**EIPR1 (EARP and GARP complex-interacting protein 1), Bos taurus**

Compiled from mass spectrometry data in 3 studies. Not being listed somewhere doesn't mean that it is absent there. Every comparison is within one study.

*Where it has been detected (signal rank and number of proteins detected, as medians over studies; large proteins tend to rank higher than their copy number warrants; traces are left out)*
granulosa cells	#1700 of 4100 (1 study)
submandibular gland	#2000 of 3100 (1 study)
kidney	#3600 of 5200 (1 study)